# Staphylococcus aureus gcvH Glycine cleavage system H protein

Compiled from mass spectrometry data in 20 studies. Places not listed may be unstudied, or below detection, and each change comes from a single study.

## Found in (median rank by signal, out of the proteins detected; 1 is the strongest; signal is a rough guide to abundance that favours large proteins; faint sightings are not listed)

cultured cells | #270 of 1400 (19 studies, middle half 140 to 440)

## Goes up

pooled human serum (2 h) vs RPMI 1640 medium (2 h), in Staphylococcus aureus strain BPH2760 cultured cells: 3-fold (n=6)
monensin-resistant mutant 1 vs susceptible parent strain, in Staphylococcus aureus USA300 JE2 strains grown in Mueller-Hinton broth: 1.5-fold (n=2)
monensin-resistant mutant 3 vs susceptible parent strain, in Staphylococcus aureus USA300 JE2 strains grown in Mueller-Hinton broth: 1.4-fold (n=2)
16 h vs 3 h of growth, in cells of Staphylococcus aureus USA300 LAC grown in TSB: 2.5-fold (n=4)

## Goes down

pknB deletion vs wild type, in Staphylococcus aureus cultures exposed to acidic DMEM: 1.6-fold (n=4)
3.13 µM I16 vs DMSO, stationary phase, in Staphylococcus aureus NCTC 8325 cultures in stationary growth phase: 1.7-fold (n=3)
500 µM 2,2-dipyridyl (6 h) vs untreated, in Staphylococcus aureus USA300 LAC wild-type cells grown in TSB: 1.8-fold (n=3)
6 µM L15 (5 h) vs DMSO, in Staphylococcus aureus USA300 Lac (JE2) cells: 1.7-fold (n=4)